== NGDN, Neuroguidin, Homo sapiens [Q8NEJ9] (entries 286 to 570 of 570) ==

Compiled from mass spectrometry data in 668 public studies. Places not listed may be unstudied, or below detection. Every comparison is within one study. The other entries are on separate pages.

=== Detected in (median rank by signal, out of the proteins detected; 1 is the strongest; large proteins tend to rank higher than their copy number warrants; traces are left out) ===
* BT-20 cells [no. 4000 of 8100 (1 study)]
* pancreatic stellate cells [no. 2900 of 4200 (1 study)]
* skin tumor [no. 3600 of 6500 (1 study)]
* EGI-1 cells [no. 3400 of 5800 (1 study)]
* NCI-H1568 cells [no. 3800 of 7200 (1 study)]
* HK-2 cells [no. 3000 of 4600 (2 studies, 2900 to 3200)]
* HT-29 cells [no. 3900 of 7500 (5 studies, 2300 to 5100)]
* urothelial cells [no. 3900 of 7500 (1 study)]
* NT2-D1 cells [no. 3100 of 4800 (1 study)]
* BEAS-2B cells [no. 3200 of 5100 (2 studies, 1200 to 5300)]
* HLE-B3 cells [no. 3100 of 4600 (1 study)]
* jejunal enteroids [no. 3700 of 6700 (1 study)]
* BT40 cells [no. 3100 of 4600 (1 study)]
* BT-549 cells [no. 3900 of 7200 (2 studies, 3300 to 4400)]
* iPSC-derived cardioids [no. 3100 of 4600 (1 study)]
* AGS cells [no. 3300 of 5300 (3 studies, 3200 to 3400)]
* memory T cells [no. 3400 of 5500 (1 study)]
* mammary xenograft tumor (Homo sapiens with Mus musculus) [no. 4100 of 8100 (1 study)]
* BJ-5ta cells [no. 3700 of 6400 (1 study)]
* trophoblast stem cells [no. 3300 of 5200 (2 studies, 2600 to 4000)]
* OCI-AML3 cells [no. 3300 of 5200 (2 studies, 3000 to 3600)]
* KBM-7 cells [no. 4000 of 7500 (1 study)]
* HCCLM3 cells [no. 3500 of 5800 (1 study)]
* transplanted colon organoids [no. 3200 of 4700 (1 study)]
* astrocytes [no. 3500 of 5600 (1 study)]
* NCI-H292 cells [no. 3600 of 6000 (1 study)]
* dermal fibroblasts [no. 3500 of 5900 (3 studies, 2500 to 3900)]
* iPSC-derived midbrain progenitor cells [no. 3800 of 6700 (1 study)]
* AC16 cells [no. 3700 of 6500 (2 studies, 3600 to 3900)]
* RPE-1 cells [no. 3100 of 4600 (1 study)]
* lentoid bodies [no. 4400 of 8700 (1 study)]
* cholangiocytes [no. 4100 of 7500 (1 study)]
* K029A cells [no. 3800 of 6600 (1 study)]
* HUVEC [no. 4100 of 7500 (4 studies, 2200 to 5400)]
* T47D cells [no. 3800 of 6400 (2 studies, 3400 to 4100)]
* renal proximal tubular epithelial cells [no. 4100 of 7500 (1 study)]
* LGG275 astrocytoma cells [no. 3400 of 5300 (1 study)]
* MOLT-4 cells [no. 3700 of 6100 (1 study)]
* A549 cells (Homo sapiens with Simian adenovirus Y25 with Severe acute respiratory syndrome coronavirus 2) [no. 3800 of 6400 (1 study)]
* SK-BR-3 cells [no. 3600 of 5600 (3 studies, 1500 to 3800)]
* KCNR cells [no. 4500 of 8700 (1 study)]
* SNU-C5 cells (Homo sapiens with Escherichia coli) [no. 4600 of 9100 (1 study)]
* LNCaP AI cells [no. 3900 of 6700 (1 study)]
* bone marrow mesenchymal stromal cells [no. 3700 of 5800 (1 study)]
* aortic endothelial cells [no. 4500 of 8600 (1 study)]
* brain endothelial cells [no. 4500 of 8500 (1 study)]
* cervical squamous cell carcinoma cells [no. 3900 of 6300 (1 study)]
* hepatocytes [no. 3500 of 5200 (1 study)]
* H441 cells [no. 4200 of 7600 (3 studies, 2100 to 4600)]
* foreskin fibroblasts [no. 4100 of 7200 (1 study)]
* colon organoids [no. 4200 of 7500 (1 study)]
* A-498 cells [no. 4200 of 7400 (1 study)]
* tonsil [no. 3400 of 5000 (1 study)]
* renal proximal tubular epithelial cells (Homo sapiens with BK polyomavirus) [no. 4200 of 7500 (1 study)]
* IGROV1 cells [no. 3500 of 5200 (1 study)]
* pericytes [no. 3900 of 6500 (1 study)]
* ARPE-19 cells [no. 4500 of 8300 (1 study)]
* jejunal mucosa [no. 4000 of 6400 (1 study)]
* Ishikawa cells [no. 4100 of 6800 (1 study)]
* lung endothelial cells [no. 4600 of 8500 (1 study)]
* patient-derived tumoroids [no. 4100 of 6600 (1 study)]
* kidney endothelial cells [no. 4600 of 8500 (1 study)]
* PNT1A cells [no. 3700 of 5300 (1 study)]
* OVCAR-8 cells [no. 4000 of 6300 (2 studies, 3600 to 4400)]
* bronchial epithelial cells [no. 3800 of 5500 (1 study)]
* Ewing sarcoma xenograft tumors (Homo sapiens with Mus musculus) [no. 3800 of 5600 (1 study)]
* fibroblasts (Homo sapiens with Murine respirovirus) [no. 4400 of 7300 (1 study)]
* placenta barrier model [no. 4400 of 7200 (1 study)]
* hTERT RPE-1 cells [no. 4500 of 7800 (2 studies, 4200 to 4900)]
* synovial fibroblasts [no. 4000 of 6000 (1 study)]
* valve interstitial cells [no. 4500 of 7600 (1 study)]
* LNCaP cells [no. 4100 of 6300 (5 studies, 1500 to 4500)]
* NB1 cells [no. 4700 of 8300 (2 studies, 4500 to 4900)]
* peripheral blood mononuclear cells [no. 3800 of 5500 (2 studies, 3600 to 4100)]
* HPAC cells [no. 4000 of 6100 (1 study)]
* OCI-Ly1 cells [no. 4600 of 7900 (1 study)]
* THP-1 macrophages (Homo sapiens with Vaccinia virus) [no. 4400 of 7200 (1 study)]
* ovarian tumor [no. 4700 of 8100 (2 studies, 3200 to 6100)]
* mesenchymal stem cells [no. 4100 of 6300 (1 study)]
* SNU-C5 cells [no. 4600 of 8000 (1 study)]
* HFF-1 cells [no. 4400 of 7200 (2 studies, 2500 to 6300)]
* colorectal tumor [no. 4700 of 8000 (2 studies, 3800 to 5600)]
* DKFZ-BT66 cells [no. 4000 of 5700 (1 study)]
* IMR-90 cells [no. 4600 of 7500 (1 study)]
* retinal pigment epithelium [no. 4500 of 7100 (1 study)]
* liver sinusoidal endothelial cells [no. 4400 of 6800 (1 study)]
* MCF7 and T47D cells [no. 4600 of 7400 (1 study)]
* cultured breast cell line [no. 4500 of 6900 (1 study)]
* enteroids [no. 4300 of 6300 (1 study)]
* osteoblasts [no. 4600 of 7100 (1 study)]
* hepatic stellate cells [no. 4400 of 6400 (1 study)]
* liver endothelial cells [no. 5000 of 8400 (1 study)]
* ovarian clear cell carcinoma cells [no. 4300 of 6100 (1 study)]
* 1BR3-hTERT cells [no. 4800 of 7400 (1 study)]
* MEL202 R625G-DEG cells [no. 5000 of 7900 (1 study)]
* A549-hACE2 cells (Homo sapiens with Severe acute respiratory syndrome coronavirus 2) [no. 4600 of 6700 (1 study)]
* cancer-associated fibroblasts [no. 4600 of 6700 (2 studies, 4400 to 4700)]
* MAST109 cells [no. 5200 of 8700 (1 study)]
* cardiac endothelial cells [no. 5200 of 8400 (1 study)]
* blood outgrowth endothelial cells [no. 5100 of 8300 (1 study)]
* microglia [no. 4800 of 7200 (1 study)]
* glioblastoma cells [no. 4900 of 7200 (1 study)]
* metastatic pancreatic ductal adenocarcinoma tumor [no. 4800 of 7000 (1 study)]
* LM2 cells [no. 5000 of 7400 (1 study)]
* articular chondrocytes [no. 4900 of 7200 (1 study)]
* skin organoid epidermis [no. 4900 of 7100 (1 study)]
* Mast97 cells [no. 5400 of 8700 (1 study)]
* NCI-H660 cells [no. 5600 of 9500 (1 study)]
* iPSC-derived astrocytes (Homo sapiens with JC polyomavirus) [no. 5200 of 7600 (1 study)]
* endothelial colony forming cells [no. 5500 of 8300 (1 study)]
* iPSC-derived neuronal cells [no. 5300 of 7600 (1 study)]
* lung [no. 6100 of 9800 (2 studies, 5100 to 7200)]
* iPSC-derived dopaminergic neurons [no. 6100 of 8800 (1 study)]

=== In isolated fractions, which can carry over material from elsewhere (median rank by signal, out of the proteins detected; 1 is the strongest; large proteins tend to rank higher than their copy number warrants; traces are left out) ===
* foreskin fibroblasts, nucleus [no. 260 of 4500 (1 study)]
* H1299 cells, nuclear inclusions [no. 260 of 3300 (1 study)]
* naive pluripotent stem cells, chromatin [no. 340 of 5600 (1 study)]
* HEK293 cells, Sarkosyl-soluble fraction [no. 440 of 3300 (1 study)]
* HCT116 cells, nucleoli [no. 270 of 970 (1 study)]
* MDA-MB-231 cells, nucleus [no. 760 of 4600 (1 study)]
* SU-DHL-5 cells, chromatin [no. 650 of 3400 (1 study)]
* U2OS cells, chromatin [no. 710 of 3600 (2 studies, 440 to 980)]
* HCT116 cells, nucleus [no. 640 of 2700 (1 study)]
* HEK293F cells, nucleus [no. 930 of 5100 (1 study)]
* U2OS cells, microtubule-enriched residue [no. 800 of 2800 (1 study)]
* KBM-7 cells, chromatin [no. 900 of 3200 (1 study)]
* HEK293 cells, chromatin [no. 1100 of 4500 (1 study)]
* BEAS-2B cells, nucleus [no. 1000 of 3600 (1 study)]
* Huh7 cells, nucleus [no. 1200 of 4200 (1 study)]
* HEK293T cells, microsomes [no. 1400 of 5600 (1 study)]
* SK-N-AS cells, plasma membrane [no. 1300 of 4400 (1 study)]

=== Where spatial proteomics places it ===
* nucleus [U2OS cells, NCI-H1568 cells, NCI-H1975 cells, NCI-H2009 cells, NCI-H727 cells, Flp-In 293 cells, SGBS adipocytes, iNeurons]
* nucleus, including nucleolus [HCC827 cells, MCF7 cells, NCI-H322 cells, U251 cells]

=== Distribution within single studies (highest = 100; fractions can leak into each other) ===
* ME-1 cells 100, KG-1 cells 91, HEL92.1.7 cells 89, PLB-985 cells 85, down to OCI-AML3 cells 41
* KYSE-270 cells 100, SU.86.86 cells 60, TT cells 25, COR-L24 cells 13
* induced pluripotent stem cells 100, iPSC-derived endothelial cells 32, HUVEC 31
* HCT116 cells 100, U2OS cells 83, HEK293T cells 72, RPE1 cells 41
* HuH-1 cells 100, HepG2 cells 98, SNU-182 cells 91, HLE cells 85, down to SNU-387 cells 34
* MIA PaCa-2 cells 100, AsPC-1 cells 65, SW1990 cells 54, PANC-1 cells 41, down to Panc 10.05 cells 29
* HuH-1 cells 100, HepG2 cells 98, SNU-182 cells 90, HLE cells 85, down to SNU-387 cells 34
* fractions of neural stem cells: nucleus 100, cytosol 32, whole 32
* K562 cells 100, MOLM-16 cells 55, NOMO-1 cells 50
* fractions of HEK293T cells: microsomes 100, REEP5-positive ER membrane vesicles 50, whole 33

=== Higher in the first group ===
* EBV infection (2 days) vs uninfected — primary B cells isolated from human peripheral blood and cultured — 1.6x (n=3)
* EBV infection (4 days) vs uninfected — primary B cells isolated from human peripheral blood and cultured — 1.8x (n=3)
* EBV infection (7 days) vs uninfected — primary B cells isolated from human peripheral blood and cultured — 1.6x (n=3)
* EBV infection (14 days) vs uninfected — primary B cells isolated from human peripheral blood and cultured — 1.6x (n=3)
* TNFa-mix vs untreated — human Caco-2 cells — 1.8x (n=6)
* colorectal cancer tumor vs adjacent normal tissue — colon tissue from colorectal cancer patients — 1.9x (n=45)
* invasive carcinoma vs FOXJ1-negative epithelium — laser-microdissected epithelial cells from human fallopian tube lesions and high-grade serous carcinoma — 2.1x (n=6)
* 5 µM FRB56 vs untreated — patient-derived GNS166 glioma stem cells cultured as adherent neural stem cell cultures — 1.7x (n=4)
* MG132 vs DMSO in cysteine-free medium — human HEK293T cells — 1.5x (n=4)
* narciclasine (24 h) vs DMSO — human HMC3 microglial cells — 1.6x (n=3)
* 50 µM mitragynine (24 h) vs DMSO vehicle — human HT-29 colorectal adenocarcinoma cells — 1.9x (n=5)
* MERS-CoV infection (24 h) vs mock — human Huh7 hepatoma cells — 1.4x (n=3)
* passage 0 vs day 17 of differentiation — human induced pluripotent stem cells differentiated into keratinocytes in culture — 2.4x (n=5)
* day 7 of differentiation vs day 0 iPSCs — human Ff-I01 iPSCs differentiated into hepatocyte-like cells in 2D culture — 1.7x (n=3)
* differentiation day 4 (96 h) vs proliferating myoblasts (day -1) — immortalized human KM155C25 skeletal muscle satellite cells — 1.4x (n=3)
* lung tumor vs normal tumor-adjacent tissue — lung tissue of non-small cell lung cancer patients — 1.5x (n=25)
* classical Hodgkin lymphoma cells vs small lymphocytic lymphoma cells — laser-microdissected cells from FFPE lymph node tissue of a patient with composite lymphoma — 2.3x (n=4, technical repeats)
* stimulation (anti-CD3/CD28, IL-12, IL-18, 18 h) vs IL-2 only — IL-2 expanded human MAIT cells isolated from blood and cultured — 1.9x (n=4)
* 12 h after enzymatic dissociation vs undissociated monolayer — human induced pluripotent stem cell-derived retinal pigment epithelium monolayers — 1.6x (n=3)
* 48 h after enzymatic dissociation vs undissociated monolayer — human induced pluripotent stem cell-derived retinal pigment epithelium monolayers — 1.8x (n=3)
* 10 µM TBBPA vs DMSO (8 days) — in vitro differentiated human SGBS adipocytes — 1.5x (n=4)

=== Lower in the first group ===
* 22Rv1 prostate cancer cells vs benign RWPE-1 cells, both in MEM — human 22Rv1 prostate cancer cells vs human RWPE-1 benign prostate epithelial cells — 1.9x (n=3)
* osteogenic induction for 14 days vs growth medium (day 0), mock control cells — human ASC/TERT1 adipose-derived mesenchymal stem cells carrying an empty vector — 2x (n=3)
* prototypic OROV BeAn infection vs mock — brain organoids derived from human induced pluripotent stem cells — 2.1x (n=3)
* novel reassortant OROV infection vs mock — brain organoids derived from human induced pluripotent stem cells — 1.9x (n=3)
* DZNep vs vehicle, mock-infected — primary normal human bronchial epithelial cells (NHBE) grown in culture — 1.5x (n=6)
* BT-549 triple-negative breast cancer cells vs non-tumorigenic MCF-10A cells — human BT-549 breast cancer cells vs human MCF-10A breast epithelial cells — 2x (n=9)
* SARS-CoV-2 infection (24 h) vs mock — human Calu-3 cells — 1.3x (n=3)
* day 25 vs day 0 of differentiation — human cerebral organoids derived from stem cells — 1.4x (n=4)
* day 43 vs day 0 of differentiation — human cerebral organoids derived from stem cells — 2x (n=4)
* day 70 vs day 0 of differentiation — human cerebral organoids derived from stem cells — 2.5x (n=4)
* day 120 vs day 0 of differentiation — human cerebral organoids derived from stem cells — 2.6x (n=4)
* 1% O2 vs 20% O2 for 7 days — primary human coronary artery endothelial cells cultured for 7 days — 1.6x (n=5)
* cortical organoids (IDMA medium) vs undifferentiated iPSCs — 10-week cortical organoids differentiated from human induced pluripotent stem cells vs human induced pluripotent stem cells (UCLiOO017-A-1 line) — 49x (n=3)
* cortical organoids (BrainPhys medium) vs undifferentiated iPSCs — 10-week cortical organoids differentiated from human induced pluripotent stem cells vs human induced pluripotent stem cells (UCLiOO017-A-1 line) — 110x (n=3)
* 14 days of differentiation (PBS) vs undifferentiated — human neural stem cells differentiated in culture for 14 days vs human neural stem cells in culture — 2x (n=3)
* orthochromatic stage vs polychromatophilic stage — FACS-sorted erythroid cells from in vitro differentiation of human CD34+ hematopoietic stem and progenitor cells — 1.7x (n=4)
* gefitinib-resistant HCC827/GR vs parental HCC827 — human HCC827 lung adenocarcinoma cells — 1.8x (n=3)
* Httex1 72Q vs Httex1 16Q — urea-soluble insoluble fraction of human HEK293 cells transfected with huntingtin exon 1 constructs — 2.1x (n=3)
* chronic heat stress 39 °C for 4 days vs 37 °C, Hsp90α knockout — human HEK293T cells — 1.8x (n=3)
* chronic heat stress 39 °C for 4 days vs 37 °C, Hsp90β knockout — human HEK293T cells — 1.5x (n=3)
* 14 days on 3D PDMS scaffolds vs day 0 — CD34-positive hematopoietic stem cells from mobilized peripheral blood of healthy donors, expanded in vitro — 1.8x (n=4)
* day 11 vs day 7 of culture — human hematopoietic stem cells cultured ex vivo — 3.8x (n=4)
* miR-940 overexpression vs control pre-miR transfection — human HT-1080 fibrosarcoma cells — 1.5x (n=4)
* dengue virus 2 infection vs mock, in empty-vector control cells — human Huh7.5 hepatoma cells transduced with lentivirus — 2.3x (n=5)
* day 7 vs day 0 of differentiation — human imBMEP-A immortalized bone marrow erythroid progenitor cells — 3.2x (n=8)
* Ngn2-induced neurons (18 days) vs hiPSCs — human hiPSC-derived Ngn2-induced neurons vs human hiPSCs — 3.9x (n=2)
* day 2 vs day 0 of neuronal differentiation — H9 human embryonic stem cells differentiating into induced neurons by NGN2 induction — 1.5x (n=2)
* day 4 vs day 0 of neuronal differentiation — H9 human embryonic stem cells differentiating into induced neurons by NGN2 induction — 1.5x (n=2)
* day 6 vs day 0 of neuronal differentiation — H9 human embryonic stem cells differentiating into induced neurons by NGN2 induction — 1.6x (n=2)
* day 8 vs day 0 of neuronal differentiation — H9 human embryonic stem cells differentiating into induced neurons by NGN2 induction — 3.3x (n=2); this study has 2 more such comparisons
* day 7 of neuronal induction vs undifferentiated iPSCs — human iPSC-derived cells carrying doxycycline-inducible NGN2, cultured feeder-free — 2.1x (n=3)
* day 14 of neuronal induction vs undifferentiated iPSCs — human iPSC-derived cells carrying doxycycline-inducible NGN2, cultured feeder-free — 2.3x (n=3)
* iPSC-derived endothelial cells (day 21) vs undifferentiated iPSCs — human iPSC-derived endothelial cells vs human induced pluripotent stem cells — 2.9x (n=3)
* day 17 of differentiation vs day 0 — human induced pluripotent stem cells differentiated into keratinocytes in culture — 4.7x (n=5)
* day 7 of neuronal differentiation vs undifferentiated iPSCs — human KOLF2.1J iPSCs differentiated into neurons in culture — 1.8x (n=5)
* day 10 of neuronal differentiation vs undifferentiated iPSCs — human KOLF2.1J iPSCs differentiated into neurons in culture — 4x (n=5)
* day 14 of neuronal differentiation vs undifferentiated iPSCs — human KOLF2.1J iPSCs differentiated into neurons in culture — 6.3x (n=5)
* day 21 of neuronal differentiation vs undifferentiated iPSCs — human KOLF2.1J iPSCs differentiated into neurons in culture — 5.5x (n=5)
* day 28 of neuronal differentiation vs undifferentiated iPSCs — human KOLF2.1J iPSCs differentiated into neurons in culture — 3.9x (n=5)
* HSV-1 (MOI 0.1, 5 days) vs mock infection — human iPSC-derived (KOLF2.1J) neurons differentiated for 21 days — 2.5x (n=3)
* HSV-1 (MOI 1, 5 days) vs mock infection — human iPSC-derived (KOLF2.1J) neurons differentiated for 21 days — 1.8x (n=3)
* day 21 of differentiation vs day 0 iPSCs — human Ff-I01 iPSCs differentiated into hepatocyte-like cells in 2D culture — 1.6x (n=3)
* apical-out suspension culture vs Matrigel culture, both in differentiation medium for 6 days — human jejunal enteroids derived from adult stem cells — 4.8x (n=4)
* heat shock (0 h recovery) vs mock shock — NP-40-soluble proteins of human K562 cells — 2.5x (n=3)
* heat shock (2 h recovery) vs mock shock — NP-40-soluble proteins of human K562 cells — 3.2x (n=3)
* lymphocyte-rich hepatocellular carcinoma vs adjacent normal tissue — formalin-fixed paraffin-embedded liver tissue from patients with hepatocellular carcinoma — 3.7x (n=13)
* LNCaP prostate cancer cells vs benign RWPE-1 cells, both in MEM — human LNCaP prostate cancer cells vs human RWPE-1 benign prostate epithelial cells — 1.8x (n=3)
* 10 nM R1881 vs ethanol vehicle — human LNCaP cells grown in charcoal-stripped serum medium — 1.8x (n=3)
* day 15 of differentiation vs day 0, wild type — human LUHMES cells differentiated towards neurons in culture — 4.6x (n=3)
* TGF-β1 (10 days) vs untreated — human MCF10A cells — 1.5x (n=2)
* long-term estrogen-deprived (LTED) cells in their own estrogen-free medium vs parental cells in normal medium — human MCF7 breast cancer cells — 1.5x (n=3)
* long-term estrogen deprivation vs parental regular medium — human MCF7 breast cancer cells — 1.6x (n=3)
* palbociclib (7 days) vs DMSO, in serum-containing medium — human MDA-MB-231 breast cancer cells — 2.2x (n=2)
* palbociclib (7 days) vs DMSO, serum-free medium for the last 24 h — human MDA-MB-231 breast cancer cells — 1.9x (n=3)
* actinomycin D (18 h) vs untreated — human MDA-MB-231 breast cancer cells — 1.6x (n=5)
* MDA-MB-231 triple-negative breast cancer cells vs non-tumorigenic MCF-10A cells — human MDA-MB-231 breast cancer cells vs human MCF-10A breast epithelial cells — 3.1x (n=9)
* day 21 neural stem cells vs day 0 iPSCs — 3D neural stem cell spheroids derived from human SBAD2 iPSCs by neural induction vs human SBAD2 induced pluripotent stem cells — 1.6x (n=5)
* wheldone (1 µM, 24 h) vs DMSO — human OV231 ovarian cancer cells — 1.6x (n=3)
* 500 nM brequinar (7 days) vs DMSO — human PaTu-8902 pancreatic cancer cells — 1.3x (n=3)
* 5 uM brequinar (7 days) vs DMSO — human PaTu-8902 pancreatic cancer cells — 1.9x (n=3)
* PC3 prostate cancer cells vs benign RWPE-1 cells, both in MEM — human PC3 prostate cancer cells vs human RWPE-1 benign prostate epithelial cells — 1.8x (n=3)
* day 3 vs day 0 of neuronal induction, 2D culture — human ReNcell neural stem cells differentiated into neurons — 1.9x (n=2)
* day 8 vs day 0 of neuronal induction, 2D culture — human ReNcell neural stem cells differentiated into neurons — 2.8x (n=2)
* day 18 vs day 0 of neuronal induction, 2D culture — human ReNcell neural stem cells differentiated into neurons — 1.9x (n=2)
* day 3 vs day 0 of neuronal induction, 3D culture — human ReNcell neural stem cells differentiated into neurons — 1.6x (n=2)
* day 8 vs day 0 of neuronal induction, 3D culture — human ReNcell neural stem cells differentiated into neurons — 1.5x (n=2)
* palbociclib 6 days vs 2 days — human RPE1 cells arrested in G1 with palbociclib — 1.4x (n=3)
* palbociclib alone (enlarged) vs palbociclib plus Torin1 for 6 days — human RPE1 cells arrested in G1 with palbociclib — 1.8x (n=3)
* 6 h recovery vs no recovery after 1.75 mM formaldehyde, wild type — DNA-cross-linked proteins purified (PxP) from human RPE1 cells — quantified only in WT 0 h (n=3)
* CTCF degradation by IAA (48 h) vs untreated — human SEM B-cell acute lymphoblastic leukemia cells carrying an auxin-inducible degron on CTCF — 1.4x (n=3)
* differentiated vs undifferentiated, wild type — human SH-SY5Y neuroblastoma cells — 1.9x (n=3)
* retinoic acid in 10% FBS for 6 days vs undifferentiated — human SH-SY5Y neuroblastoma cells — 1.6x (n=3)
* retinoic acid in 3% FBS for 6 days vs undifferentiated — human SH-SY5Y neuroblastoma cells — 1.7x (n=3)
* retinoic acid then retinoic acid plus TPA in 3% FBS for 6 days vs undifferentiated — human SH-SY5Y neuroblastoma cells — 1.7x (n=3)
* aging vs control — human WI-38 fibroblast cells — 1.7x

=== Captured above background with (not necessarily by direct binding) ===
* anti-SND1 pull-down vs IgG, uninfected cells — co-immunoprecipitations from human A549-ACE2 cells — 2.2x (n=2)
* GFP-ELOF1 pull-down vs GFP alone, untreated — GFP pull-downs from chromatin-enriched fractions of human cells — quantified only in ELOF1 (n=4)
* GFP-ELOF1 pull-down vs GFP alone, after UV — GFP pull-downs from chromatin-enriched fractions of human cells — quantified only in ELOF1 UV (n=4)
* mutant GFP-ELOF1 pull-down vs GFP alone, untreated — GFP pull-downs from chromatin-enriched fractions of human cells — quantified only in ELOF1 mutant (n=4)
* mutant GFP-ELOF1 pull-down vs GFP alone, after UV — GFP pull-downs from chromatin-enriched fractions of human cells — quantified only in ELOF1 mutant UV (n=4)
* PHB2-BirA*-Flag pull-down vs BirA*-Flag alone — streptavidin pull-downs from human cultured cells expressing BirA*-Flag fusions — 3x (n=3)
* ADAR1 p110 wild-type bait vs GFP control bait, no interferon — tagged-bait pull-downs from human Flp-In T-REx 293 cells — quantified only in p110 WT untreated (n=3)
* ADAR1 p150 wild-type bait vs GFP control bait, no interferon — tagged-bait pull-downs from human Flp-In T-REx 293 cells — quantified only in p150 WT untreated (n=2)
* ADAR1 p110 wild-type bait vs GFP control bait, interferon treated — tagged-bait pull-downs from human Flp-In T-REx 293 cells — quantified only in p110 WT IFN (n=3)
* ADAR1 p150 wild-type bait vs GFP control bait, interferon treated — tagged-bait pull-downs from human Flp-In T-REx 293 cells — quantified only in p150 WT IFN (n=3)
* UTP4-GFP pull-down vs control — anti-GFP pull-downs from human HCT116 cells — 7.7x (n=3)
* RPS3A-GFP pull-down vs untagged control — anti-GFP pull-downs from human HCT116 cells — 3.9x (n=3)
* PES1-GFP pull-down vs untagged control — anti-GFP pull-downs from human HCT116 cells — 3.6x (n=5)
* RPN11-tag pull-down vs untagged wild-type control, both crosslinked — streptavidin pull-downs from human HCT116 cells — quantified only in RPN11 bait (n=2)
* organic solvent extraction of cross-linked nucleic acid-protein complexes vs total cell lysate — human 293T cells — 4.4x (n=3)
* CEP70 CC1-2 fragment pull-down vs RAF1 control pull-down — anti-FLAG pull-downs from human HEK293T cells transfected with N-terminal Strep-Flag-tagged constructs — quantified only in CEP70 CC1-2 (n=6)
* AATF pull-down vs normal IgG control — anti-AATF immunoprecipitates from human KMS-27 multiple myeloma cells vs anti-IgG immunoprecipitates from human KMS-27 multiple myeloma cells — quantified only in AATF IP (n=4)
* ERalpha ChIP vs IgG control — anti-ERalpha chromatin immunoprecipitates from human MCF-7 cells vs anti-IgG chromatin immunoprecipitates from human MCF-7 cells — 2.2x (n=3)
* GFP-FAM111A wild type with doxycycline vs no doxycycline — GFP-Trap pull-downs from human U2OS cells with doxycycline-inducible GFP-FAM111 constructs — quantified only in FAM111A WT (n=3)

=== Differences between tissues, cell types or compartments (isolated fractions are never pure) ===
* nucleus vs cytosol, resting cells — Homo sapiens CD4+ T cells — 4.7x higher (n=3)
* fibroblasts vs iPSCs — Homo sapiens — 1.6x lower (n=3)
* foreskin fibroblasts vs H9 embryonic stem cells — Homo sapiens — 1.4x lower (n=3)
* nuclear vs cytoplasmic fraction, mock-infected — Homo sapiens foreskin fibroblasts — quantified only in Nucleus mock (n=3)
* nuclear fraction vs cytoplasmic fraction — Homo sapiens HEK293F cells — 31x higher (n=4)
* microsomes vs cell lysate — human HEK293T cells expressing cleavable epitope-tagged REEP5 — 2.8x higher (n=3)
* microsomes vs cell lysate — human HEK293T cells expressing cleavable epitope-tagged SEC61b — 2.4x higher (n=3)
* HepG2 cells vs PH5CH hepatocytes — Homo sapiens — 1.7x higher (n=3)
* HLE cells vs PH5CH hepatocytes — Homo sapiens — 1.5x higher (n=3)
* HUVECs vs iPSCs — Homo sapiens — 2.7x lower (n=3)
* nucleus vs whole cell input — human neural stem cells — 2.8x higher (n=4)
* nucleus vs cytosol — human neural stem cells — 3.1x higher (n=4)

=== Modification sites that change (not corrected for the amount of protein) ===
* S142 phosphorylation (Q8NEJ9): LB-100 (4 µM, 12 h) vs untreated — human SW-480 colorectal adenocarcinoma cells — 1.6x lower (n=4)
* S142 phosphorylation (Q8NEJ9): ETC-159 (56 h) vs vehicle — orthotopic xenograft tumours of human HPAF-II pancreatic cancer cells in NSG mice — 1.5x lower (n=5)
* S142 and/or S143 phosphorylation (Q8NEJ9): 2 µM rosiglitazone vs solvent control — differentiated human SGBS adipocytes at day 12 — quantified only in solvent (n=4)
* S142 and/or S143 phosphorylation (Q8NEJ9): differentiated adipocytes (solvent) vs preadipocytes — differentiated human SGBS adipocytes at day 12 vs human SGBS preadipocytes — 3.5x higher (n=4)
* S143 phosphorylation (Q8NEJ9): bFGF (50 ng/ml, 5 min) vs PBS, both with DMSO pretreatment — human D425 medulloblastoma cells — 1.4x higher (n=3)
* S143 phosphorylation (Q8NEJ9): bFGF (50 ng/ml, 5 min) vs PBS, both with C7 pretreatment — human D425 medulloblastoma cells — 1.5x higher (n=2)
* S143 phosphorylation (Q8NEJ9): bFGF (50 ng/ml, 5 min) vs PBS, both with Prostetin pretreatment — human D425 medulloblastoma cells — 1.3x higher (n=3)
* S143 phosphorylation (Q8NEJ9): USP7 inhibitor (2 h) vs untreated — human retinal pigment epithelial cells — 1.4x lower (n=3)
* S143 phosphorylation (Q8NEJ9): USP7 inhibitor (4 h) vs untreated — human retinal pigment epithelial cells — 1.4x lower (n=2)
* S143 phosphorylation (Q8NEJ9): okadaic acid vs untreated — human retinal pigment epithelial cells — 1.4x lower (n=3)
* S143 phosphorylation (Q8NEJ9): 8 days vs 0 min of differentiation — human pluripotent stem cells differentiating into cerebral organoids — 1.4x lower (n=4)
* S143 phosphorylation (Q8NEJ9): LB-100 (4 µM, 12 h) vs untreated — human SW-480 colorectal adenocarcinoma cells — 2x lower (n=4)
* S143 phosphorylation (Q8NEJ9): MRTX1257 (72 h) vs DMSO — human SW837 colorectal cancer cells — 1.3x higher (n=4)
* S214 phosphorylation (Q8NEJ9): cisplatin for 24 h vs untreated, V5 control cells — human OVCAR5 ovarian cancer cells — 1.9x lower (n=4)
* S214 phosphorylation (Q8NEJ9): USP7 inhibitor (4 h) vs untreated — human retinal pigment epithelial cells — 1.3x higher (n=2)
* S232 phosphorylation (Q8NEJ9): ARS-1620 (24 h) vs DMSO — human MIA PaCa-2 pancreatic cancer cells grown in 3D ultra-low adherence culture — 7.8x higher (n=3)